Title: Danio rerio f8 (Coagulation factor VIII) [A0A8M3BEX0]

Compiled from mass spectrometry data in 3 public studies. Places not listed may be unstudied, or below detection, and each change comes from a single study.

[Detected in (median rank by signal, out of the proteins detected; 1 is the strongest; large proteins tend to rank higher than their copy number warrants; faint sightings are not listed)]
  atrium	rank 260 of 5300 (1 study)
  ventricle	rank 480 of 5000 (1 study)
  heart atrium	rank 420 of 830 (1 study)
  PAC2 cells	rank 2300 of 6400 (1 study)

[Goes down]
  day 14 (stationary phase) vs day 8 (exponential phase) — zebrafish PAC2 embryonic cell line cultured cells — 2× (n=4)